Title: Escherichia coli proteins captured by an alkyne lipoic acid-based probe versus DMSO, after avidin enrichment

Washed stationary-phase Escherichia coli were incubated for 2 h with an alkyne-tagged lipoic acid-based probe (a short fatty-acid analogue of the cofactor) or with DMSO alone. Lysates were clicked to biotin azide, and labelled proteins were pulled down on avidin beads. In bacteria, lipoate salvage ligases attach lipoic or octanoic acid to dedicated lysines in the E2 subunits of pyruvate and 2-oxoglutarate dehydrogenase and in the glycine cleavage H protein. Proteins enriched over DMSO are therefore candidates for covalent labelling by the probe, not a measure of their abundance in the cell.

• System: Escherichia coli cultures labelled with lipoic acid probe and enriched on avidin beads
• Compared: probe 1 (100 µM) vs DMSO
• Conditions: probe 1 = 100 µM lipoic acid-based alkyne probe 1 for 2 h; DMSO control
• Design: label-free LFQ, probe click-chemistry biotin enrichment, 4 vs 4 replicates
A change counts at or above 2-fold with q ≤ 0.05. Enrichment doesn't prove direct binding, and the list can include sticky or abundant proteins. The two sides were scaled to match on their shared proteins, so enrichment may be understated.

Of 423 proteins tested, 18 were enriched.

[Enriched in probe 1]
gene,accession,protein,fold
acpP,P0A6A8,Acyl carrier protein,190x
fabB,P0A953,3-oxoacyl-[acyl-carrier-protein] synthase 1,6x
nfuA,P63020,Fe/S biogenesis protein NfuA,5.8x
fabH,P0A6R0,Beta-ketoacyl-[acyl-carrier-protein] synthase III,5.1x
moaB,P0AEZ9,Molybdenum cofactor biosynthesis protein B,4.4x
fabF,P0AAI5,3-oxoacyl-[acyl-carrier-protein] synthase 2,4.3x
yfcZ,P0AD33,UPF0381 protein YfcZ,4.1x
aceF,P06959,Dihydrolipoyllysine-residue acetyltransferase component of pyruvate dehydrogenase complex,3.1x
gshA,P0A6W9,Glutamate--cysteine ligase,2.9x
fadA,P21151,3-ketoacyl-CoA thiolase FadA,2.6x
erpA,P0ACC3,Iron-sulfur cluster insertion protein ErpA,2.4x
guaC,P60560,GMP reductase,2.4x
murE,P22188,"UDP-N-acetylmuramoyl-L-alanyl-D-glutamate--2,6-diaminopimelate ligase",2.3x
ydbK,P52647,Probable pyruvate-flavodoxin oxidoreductase,2.3x
ytfE,P69506,Iron-sulfur cluster repair protein YtfE,2.2x

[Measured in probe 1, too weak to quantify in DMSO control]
gene name,accession,name,replicates detected
astA,P0AE37,Arginine N-succinyltransferase,4/4
sucB,P0AFG6,Dihydrolipoyllysine-residue succinyltransferase component of 2-oxoglutarate dehydrogenase complex,4/4
cysH,P17854,Phosphoadenosine 5'-phosphosulfate reductase,4/4

Acyl carrier protein stands far above everything else, and the ACP-dependent fatty-acid synthesis enzymes FabB, FabH and FabF are among the next strongest hits, so part of the probe appears to enter the cell's acyl-ACP pool as an acyl chain. The lipoyl-domain E2 subunits of pyruvate dehydrogenase (AceF) and 2-oxoglutarate dehydrogenase (SucB) are also enriched, and SucB is seen only with the probe, as expected for transfer onto lipoylation sites. Several iron-sulfur cluster proteins (NfuA, ErpA, YtfE) are enriched as well; these may be indirect partners captured along with labelled targets.